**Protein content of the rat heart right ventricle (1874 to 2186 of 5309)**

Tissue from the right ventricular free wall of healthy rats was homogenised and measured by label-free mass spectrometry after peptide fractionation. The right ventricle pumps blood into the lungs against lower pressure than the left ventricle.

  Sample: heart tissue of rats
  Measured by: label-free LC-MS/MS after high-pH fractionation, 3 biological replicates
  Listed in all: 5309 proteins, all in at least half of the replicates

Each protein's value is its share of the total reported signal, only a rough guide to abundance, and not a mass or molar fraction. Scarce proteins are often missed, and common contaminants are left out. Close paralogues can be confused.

gene	protein	amount (ppm)	detected_in
Smtn	smoothelin	31	3/3
Gls	glutaminase	31	3/3
Tom1l2	target of myb1-like 2 (chicken)	31	3/3
Rdh14	retinol dehydrogenase 14 (all-trans/9-cis/11-cis)	31	3/3
Filip1	filamin A interacting protein 1	31	3/3
Arpp19	cAMP-regulated phosphoprotein 19	31	3/3
Vps4b	vacuolar protein sorting 4 homolog B (S. cerevisiae)	31	3/3
Tfam	Transcription factor A, mitochondrial	31	3/3
Hmox2	Heme oxygenase 2	31	3/3
Hspb8	Heat shock protein beta-8	31	3/3
Gripap1	GRIP1-associated protein 1	31	3/3
Pfdn6	prefoldin subunit 6	31	3/3
Scamp3	secretory carrier membrane protein 3	31	3/3
Gtpbp1	GTP-binding protein 1	31	3/3
Ppp6r3	protein phosphatase 6, regulatory subunit 3	31	3/3
Pf4	Platelet factor 4	31	3/3
Hbq1b	hemoglobin, theta 1	30	3/3
Ndufa1	NADH dehydrogenase (ubiquinone) 1 alpha subcomplex, 1	30	3/3
Nucb2	nucleobindin 2	30	3/3
Ptrh2	peptidyl-tRNA hydrolase 2	30	3/3
Mfge8	milk fat globule-EGF factor 8 protein	30	3/3
Pde3a	cGMP-inhibited 3',5'-cyclic phosphodiesterase 3A	30	3/3
Actr1b	ARP1 actin-related protein 1 homolog B, centractin beta (yeast)	30	3/3
Fhod3	formin homology 2 domain containing 3	30	3/3
Mtr	5-methyltetrahydrofolate-homocysteine methyltransferase	30	3/3
Gmppb	GDP-mannose pyrophosphorylase B	30	3/3
Stxbp1	Syntaxin-binding protein 1	30	3/3
Lrsam1	leucine rich repeat and sterile alpha motif containing 1	30	3/3
As3mt	arsenite methyltransferase	30	3/3
Crkl	Crk-like protein	30	3/3
Psme4	proteasome (prosome, macropain) activator subunit 4	30	3/3
Lamtor1	late endosomal/lysosomal adaptor, MAPK and MTOR activator 1	30	3/3
Fam136a	Protein FAM136A	30	3/3
Ndufc1	NADH dehydrogenase (ubiquinone) 1, subcomplex unknown, 1	30	3/3
Ppp1r12a	protein phosphatase 1, regulatory subunit 12A	30	3/3
Niban1	Protein Niban 1	30	3/3
Sh3bgrl	SH3 domain binding glutamate-rich protein like	30	3/3
Thrap3	Thyroid hormone receptor-associated protein 3	30	3/3
Hspa12b	heat shock protein 12B	30	3/3
Pkia	protein kinase (cAMP-dependent, catalytic) inhibitor alpha	30	3/3
Gclc	Glutamate--cysteine ligase catalytic subunit	30	3/3
Rpl22	ribosomal protein L22	30	3/3
Sspn	sarcospan	30	3/3
Erap1	endoplasmic reticulum aminopeptidase 1	30	3/3
Trmt112	tRNA methyltransferase 11-2 homolog (S. cerevisiae)	30	3/3
Tecr	Very-long-chain enoyl-CoA reductase	30	3/3
Klkb1	kallikrein B, plasma 1	30	3/3
Srsf2	Serine/arginine-rich splicing factor 2	30	3/3
Smarcc2	SWI/SNF related, matrix associated, actin dependent regulator of chromatin, subfamily c, member 2	30	3/3
Hdgf	hepatoma-derived growth factor	30	3/3
Pcyt1a	Choline-phosphate cytidylyltransferase A	30	3/3
Dnajc13	DnaJ (Hsp40) homolog, subfamily C, member 13	29	3/3
Fndc10	Fibronectin type III domain-containing protein 10	29	3/3
Dctn3	dynactin 3	29	3/3
Tango2	transport and golgi organization 2 homolog (Drosophila)	29	3/3
Vwa5a	von Willebrand factor A domain containing 5A	29	3/3
Sec23ip	SEC23 interacting protein	29	3/3
Ass1	argininosuccinate synthase 1	29	3/3
Plcg1	phospholipase C, gamma 1	29	3/3
Git1	G protein-coupled receptor kinase interacting ArfGAP 1	29	3/3
Erp29	Endoplasmic reticulum resident protein 29	29	3/3
Mtif2	mitochondrial translational initiation factor 2	29	3/3
Lama5	laminin, alpha 5	29	3/3
Slc30a9	solute carrier family 30 (zinc transporter), member 9	29	3/3
Svil	supervillin	29	3/3
Bzw1	eIF5-mimic protein 2	29	3/3
Lmnb2	lamin B2	29	3/3
Nrn1l	enhancer of mRNA decapping 4	29	3/3
Atp5g1	ATP synthase, H+ transporting, mitochondrial Fo complex, subunit C1 (subunit 9)	29	3/3
Acss2	acyl-CoA synthetase short-chain family member 2	29	3/3
Gsk3a	glycogen synthase kinase 3 alpha	29	3/3
Rps27l	ribosomal protein S27-like	29	3/3
Copz1	coatomer protein complex, subunit zeta 1	29	3/3
Ryr1	ryanodine receptor 1 (skeletal)	29	3/3
Fus	fused in sarcoma RNA binding protein	29	3/3
Mrpl27	mitochondrial ribosomal protein L27	29	3/3
Fbxo6	F-box protein 6	29	3/3
Mrpl16	Large ribosomal subunit protein uL16m	29	3/3
Lamp1	lysosomal-associated membrane protein 1	29	3/3
Acsl6	acyl-CoA synthetase long-chain family member 6	29	3/3
Mtor	mechanistic target of rapamycin (serine/threonine kinase)	29	3/3
Ccdc25	coiled-coil domain containing 25	29	3/3
Gfm2	G elongation factor, mitochondrial 2	29	3/3
Arf5	ADP-ribosylation factor 5	29	3/3
Scrn2	Secernin-2	29	3/3
Mfn2	mitofusin 2	28	3/3
Hddc2	HD domain containing 2	28	3/3
Txndc12	thioredoxin domain containing 12 (endoplasmic reticulum)	28	3/3
Mrpl13	mitochondrial ribosomal protein L13	28	3/3
Pm20d2	peptidase M20 domain containing 2	28	3/3
Mrpl40	Large ribosomal subunit protein mL40	28	3/3
Iscu	iron-sulfur cluster assembly enzyme	28	3/3
Pithd1	PITH (C-terminal proteasome-interacting domain of thioredoxin-like) domain containing 1	28	3/3
ENSRNOG00000042051	Glyceraldehyde-3-phosphate dehydrogenase	28	2/3
Dusp23	dual specificity phosphatase 23	28	3/3
Actl6a	actin-like 6A	28	3/3
Eif6	Eukaryotic translation initiation factor 6	28	3/3
Nek7	Serine/threonine-protein kinase Nek7	28	3/3
Trak1	trafficking protein, kinesin binding 1	28	3/3
Prpsap2	Phosphoribosyl pyrophosphate synthase-associated protein 2	28	3/3
Eif4a3	Eukaryotic initiation factor 4A-III	28	3/3
Ctsa	cathepsin A	28	3/3
Clta	Clathrin light chain A	28	3/3
Amacr	alpha-methylacyl-CoA racemase	28	3/3
Myo1c	myosin IC	28	3/3
Esyt2	extended synaptotagmin-like protein 2	28	3/3
Gtpbp3	5-taurinomethyluridine-[tRNA] synthase subunit GTPB3, mitochondrial	28	3/3
Alyref	Aly/REF export factor	28	3/3
Srsf4	serine/arginine-rich splicing factor 4	28	3/3
Ipo9	importin 9	28	3/3
Nrp1	Neuropilin-1	28	3/3
Asrgl1	asparaginase like 1	28	3/3
Mapk9	mitogen-activated protein kinase 9	28	3/3
Grcc10	protein C10-like	28	3/3
Hnrnpa3	heterogeneous nuclear ribonucleoprotein A3	28	3/3
Luc7l2	LUC7-like 2 (S. cerevisiae)	28	3/3
Uqcc1	ubiquinol-cytochrome c reductase complex assembly factor 1	28	3/3
Mpv17	MpV17 mitochondrial inner membrane protein	28	3/3
Fkbp2	FK506 binding protein 2	28	3/3
Tkfc	Triokinase/FMN cyclase	28	3/3
Apmap	adipocyte plasma membrane associated protein	28	3/3
Ccdc22	Coiled-coil domain-containing protein 22	28	3/3
Trappc8	trafficking protein particle complex 8	28	3/3
Otud4	OTU deubiquitinase 4	28	3/3
Apoc2	Apolipoprotein C-II	28	3/3
Ccdc47	PAT complex subunit CCDC47	28	3/3
Ero1a	ERO1-like (S. cerevisiae)	28	3/3
Afdn	myeloid/lymphoid or mixed-lineage leukemia (trithorax homolog, Drosophila)	28	3/3
Pdxk	pyridoxal (pyridoxine, vitamin B6) kinase	27	3/3
Naga	Alpha-N-acetylgalactosaminidase	27	3/3
Rap1gds1	RAP1, GTP-GDP dissociation stimulator 1	27	3/3
Agpat3	1-acylglycerol-3-phosphate O-acyltransferase 3	27	3/3
Prmt5	protein arginine methyltransferase 5	27	3/3
Pgm3	phosphoglucomutase 3	27	3/3
Rbp4	Retinol-binding protein 4	27	3/3
Mrps15	Small ribosomal subunit protein uS15m	27	3/3
Olfml3	olfactomedin-like 3	27	3/3
F9	coagulation factor IX	27	3/3
Rbbp7	Histone-binding protein RBBP7	27	3/3
Dhodh	dihydroorotate dehydrogenase (quinone)	27	3/3
Nap1l1	nucleosome assembly protein 1-like 1	27	3/3
Fundc1	FUN14 domain-containing protein 1	27	3/3
Dynll2	Dynein light chain 2, cytoplasmic	27	3/3
Phkb	phosphorylase kinase, beta	27	3/3
Cops8	COP9 signalosome subunit 8	27	3/3
Anp32e	Acidic leucine-rich nuclear phosphoprotein 32 family member E	27	3/3
Pea15	phosphoprotein enriched in astrocytes 15	27	3/3
ENSRNOG00000017174	protein quaking-like	27	3/3
Dut	Deoxyuridine 5'-triphosphate nucleotidohydrolase	27	3/3
Mrpl48	mitochondrial ribosomal protein L48	27	3/3
Sae1	SUMO-activating enzyme subunit 1	27	3/3
Krt19	Keratin, type I cytoskeletal 19	27	3/3
Cotl1	coactosin-like F-actin binding protein 1	27	3/3
Acot11	acyl-CoA thioesterase 11	27	3/3
Tmem38a	transmembrane protein 38a	27	3/3
Raly	RALY heterogeneous nuclear ribonucleoprotein	27	3/3
Mycbp	Myc binding protein	27	3/3
Atp6v1c1	V-type proton ATPase subunit C 1	27	3/3
Nqo2	NAD(P)H dehydrogenase, quinone 2	27	3/3
Eif2a	eukaryotic translation initiation factor 2A	27	3/3
Itsn2	intersectin 2	27	3/3
Dazap1	DAZ associated protein 1	27	3/3
LOC690000	similar to CG3740-PA	27	3/3
Galt	galactose-1-phosphate uridylyltransferase	27	3/3
Ttc37	tetratricopeptide repeat domain 37	27	3/3
Isca1	iron-sulfur cluster assembly 1	27	3/3
Ash1l	ash1 (absent, small, or homeotic)-like (Drosophila)	27	2/3
Tsc22d4	TSC22 domain family protein 4	27	3/3
Rpl36a	Large ribosomal subunit protein eL42	27	3/3
Nudt13	nudix (nucleoside diphosphate linked moiety X)-type motif 13	26	3/3
Golga3	golgin A3	26	3/3
Ap1m1	adaptor-related protein complex 1, mu 1 subunit	26	3/3
Mcat	malonyl CoA:ACP acyltransferase (mitochondrial)	26	3/3
Trove2	TROVE domain family, member 2	26	3/3
Sf3a1	splicing factor 3a, subunit 1	26	3/3
Fmo1	Flavin-containing monooxygenase 1	26	3/3
Hgs	hepatocyte growth factor-regulated tyrosine kinase substrate	26	3/3
Lyrm4	LYR motif containing 4	26	3/3
Sdhaf2	Succinate dehydrogenase assembly factor 2, mitochondrial	26	3/3
Epb42	erythrocyte membrane protein band 4.2	26	3/3
Tjp2	tight junction protein 2	26	3/3
Coro1b	coronin, actin-binding protein, 1B	26	3/3
Ppfibp1	PTPRF interacting protein, binding protein 1 (liprin beta 1)	26	3/3
Mmrn2	multimerin 2	26	3/3
Drg2	developmentally regulated GTP binding protein 2	26	3/3
Cpox	coproporphyrinogen oxidase	26	3/3
Hpcal1	Hippocalcin-like protein 1	26	3/3
Fdx1	ferredoxin 1	26	3/3
Copg2	coatomer protein complex, subunit gamma 2	26	3/3
Mrpl49	mitochondrial ribosomal protein L49	26	3/3
A2m	Alpha-2-macroglobulin	26	3/3
Dsc2	desmocollin 2	26	3/3
Hint3	histidine triad nucleotide binding protein 3	26	3/3
Sf1	splicing factor 1	26	3/3
Pcbd1	pterin-4 alpha-carbinolamine dehydratase/dimerization cofactor of hepatocyte nuclear factor 1 alpha	26	3/3
Chp1	Calcineurin B homologous protein 1	26	3/3
Kif3b	kinesin family member 3B	26	3/3
Rbm14	RNA binding motif protein 14	26	3/3
Ehhadh	Peroxisomal bifunctional enzyme	26	3/3
Rangap1	RAN GTPase activating protein 1	26	3/3
Fsd2	fibronectin type III and SPRY domain containing 2	26	3/3
Narfl	nuclear prelamin A recognition factor-like	26	3/3
Pdf	peptide deformylase (mitochondrial)	26	3/3
Wdr61	WD repeat domain 61	26	3/3
Hcfc1	host cell factor C1	26	3/3
Itga5	integrin, alpha 5 (fibronectin receptor, alpha polypeptide)	25	3/3
Trappc5	trafficking protein particle complex 5	25	3/3
Epb41l3	erythrocyte membrane protein band 4.1-like 3	25	3/3
Asap2	ArfGAP with SH3 domain, ankyrin repeat and PH domain 2	25	3/3
Hnrnpll	heterogeneous nuclear ribonucleoprotein L-like	25	3/3
Sumo2	Small ubiquitin-related modifier 2	25	3/3
Klc4	Kinesin light chain 4	25	3/3
Arfgef2	Brefeldin A-inhibited guanine nucleotide-exchange protein 2	25	3/3
Epb41l1	erythrocyte membrane protein band 4.1-like 1	25	3/3
Apoc1	apolipoprotein C-I	25	3/3
Plbd1	Phospholipase B-like 1	25	3/3
Stx4	syntaxin 4	25	3/3
Rab5c	RAB5C, member RAS oncogene family	25	3/3
Sync	syncoilin, intermediate filament protein	25	3/3
Cdh5	cadherin 5	25	3/3
Sgta	small glutamine-rich tetratricopeptide repeat (TPR)-containing, alpha	25	3/3
Kpna1	karyopherin alpha 1	25	3/3
Rab3gap2	RAB3 GTPase activating protein subunit 2	25	3/3
Rcsd1	RCSD domain containing 1	25	3/3
Ufl1	E3 UFM1-protein ligase 1	25	3/3
Rad23a	RAD23 homolog A (S. cerevisiae)	25	3/3
Sco1	SCO1 cytochrome c oxidase assembly protein	25	3/3
Clasp2	cytoplasmic linker associated protein 2	25	3/3
Tm9sf2	Transmembrane 9 superfamily member 2	25	3/3
Mrps16	mitochondrial ribosomal protein S16	25	3/3
Arih1	ariadne RBR E3 ubiquitin protein ligase 1	25	3/3
Ube2o	ubiquitin-conjugating enzyme E2O	25	3/3
Rras	Ras-related protein R-Ras	25	3/3
Skiv2l	superkiller viralicidic activity 2-like (S. cerevisiae)	25	3/3
Agxt2	Alanine--glyoxylate aminotransferase 2, mitochondrial	25	2/3
Gphn	gephyrin	25	3/3
Safb	scaffold attachment factor B	25	3/3
Atp6v1d	ATPase, H+ transporting, lysosomal V1 subunit D	25	3/3
Tarsl2	threonyl-tRNA synthetase-like 2	25	3/3
Adrm1	adhesion regulating molecule 1	25	3/3
Dffa	DNA fragmentation factor, alpha subunit	24	3/3
Dab2	Disabled homolog 2	24	3/3
Scfd1	Sec1 family domain-containing protein 1	24	3/3
Adprhl2	ADP-ribosylhydrolase like 2	24	3/3
Timm23	translocase of inner mitochondrial membrane 23 homolog (yeast)	24	3/3
Atpaf1	ATP synthase mitochondrial F1 complex assembly factor 1	24	3/3
Fbxo40	F-box protein 40	24	3/3
Serpinb9	serpin peptidase inhibitor, clade B (ovalbumin), member 9	24	3/3
Smc3	structural maintenance of chromosomes 3	24	3/3
Actr10	actin-related protein 10 homolog (S. cerevisiae)	24	3/3
Ahcyl1	adenosylhomocysteinase-like 1	24	3/3
Srpra	signal recognition particle receptor (docking protein)	24	3/3
Rrm1	ribonucleotide reductase M1	24	3/3
Stk38l	serine/threonine kinase 38 like	24	3/3
Palm	Paralemmin-1	24	3/3
Ttll12	tubulin tyrosine ligase-like family, member 12	24	3/3
Sptbn2	spectrin, beta, non-erythrocytic 2	24	3/3
Gnaq	guanine nucleotide binding protein (G protein), q polypeptide	24	3/3
Pnpla8	Calcium-independent phospholipase A2-gamma	24	3/3
Tubb3	Tubulin beta-3 chain	24	3/3
Rpia	ribose 5-phosphate isomerase A	24	3/3
Cyp20a1	cytochrome P450, family 20, subfamily a, polypeptide 1	24	3/3
Pyurf	Protein preY, mitochondrial	24	3/3
Ddx19a	DEAD (Asp-Glu-Ala-Asp) box polypeptide 19A	24	3/3
Bin2	bridging integrator 2	24	3/3
Maip1	m-AAA protease-interacting protein 1, mitochondrial	24	3/3
Sdcbp	syndecan binding protein	24	3/3
Stx7	syntaxin 7	24	3/3
Xpnpep3	X-prolyl aminopeptidase (aminopeptidase P) 3, putative	24	3/3
Gatb	PET112-like (yeast)	24	3/3
Ppp1r12c	protein phosphatase 1, regulatory subunit 12C	24	3/3
Syt1	Synaptotagmin-1	24	3/3
Trip10	thyroid hormone receptor interactor 10	24	3/3
Pnkd	paroxysmal nonkinesigenic dyskinesia	24	3/3
Atl3	atlastin GTPase 3	24	3/3
ENSRNOG00000049466	Ig gamma-1 chain C region	24	3/3
Ppp1ca	Serine/threonine-protein phosphatase PP1-alpha catalytic subunit	24	3/3
Vps13d	vacuolar protein sorting 13 homolog D (S. cerevisiae)	24	3/3
Snrnp70	small nuclear ribonucleoprotein 70 (U1)	24	3/3
Grhpr	glyoxylate reductase/hydroxypyruvate reductase	24	3/3
FtsH1	YME1-like 1 ATPase	24	3/3
Fbln1	fibulin 1	24	3/3
Etl4	enhancer trap locus 4	24	3/3
Cbx3	chromobox homolog 3	24	3/3
Usp10	ubiquitin specific peptidase 10	24	3/3
Thumpd1	THUMP domain containing 1	24	3/3
Nudt4	nudix (nucleoside diphosphate linked moiety X)-type motif 4	24	3/3
Cars	cysteinyl-tRNA synthetase	24	3/3
Tiprl	TOR signaling pathway regulator	24	3/3
Bche	butyrylcholinesterase	23	3/3
Adm	Pro-adrenomedullin	23	3/3
Mrc1	mannose receptor, C type 1	23	3/3
Tbcb	tubulin-folding cofactor B-like	23	3/3
Cox15	cytochrome c oxidase assembly protein COX15 homolog	23	3/3
Ubl4a	ubiquitin-like 4A	23	3/3
Bclaf1	BCL2-associated transcription factor 1	23	3/3
Tmx2	Thioredoxin-related transmembrane protein 2	23	3/3
Dcaf11	DDB1 and CUL4 associated factor 11	23	3/3
Arhgef7	Rho guanine nucleotide exchange factor (GEF) 7	23	3/3
Snx12	sorting nexin 12	23	3/3
Sarnp	SAP domain-containing ribonucleoprotein	23	3/3
Mettl7a	methyltransferase like 7A	23	3/3
Glrx2	Glutaredoxin-2, mitochondrial	23	3/3
Cst3	cystatin C	23	3/3
Ccdc93	Coiled-coil domain-containing protein 93	23	3/3
Slc25a46	Mitochondrial outer membrane protein SLC25A46	23	3/3
Smad1	SMAD family member 1	23	3/3
Srp68	signal recognition particle 68	23	3/3
Ppcs	phosphopantothenoylcysteine synthetase	23	3/3
Prrc2c	proline-rich coiled-coil 2C	23	3/3
ENSRNOG00000027433	aldo-keto reductase family 1, member B10 (aldose reductase)	23	3/3
RT1-A2	RT1 class Ia, locus A2	23	3/3
Abcd3	ATP-binding cassette sub-family D member 3	23	3/3